# A0A3Q2U2D3 (RIX1 domain-containing protein), Gallus gallus

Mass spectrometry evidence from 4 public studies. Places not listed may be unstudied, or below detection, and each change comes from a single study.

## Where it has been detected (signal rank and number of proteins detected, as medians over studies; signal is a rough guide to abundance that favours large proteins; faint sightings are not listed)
  chondrogenic micromass culture	rank 1400 of 5900 (1 study)
  midbrain	rank 1900 of 5800 (1 study)
  bursa of Fabricius (Gallus gallus with Reticuloendotheliosis virus)	rank 2700 of 5600 (1 study)

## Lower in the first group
  day 15 vs day 1 of chondrogenic culture, in chondrogenic micromass cultures from chicken embryonic limb bud chondroprogenitor cells: 3x (n=3)

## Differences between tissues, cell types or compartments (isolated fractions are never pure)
  migrasomes (collagen) vs cell body, in Gallus gallus embryo cells: 1.7x lower (n=3)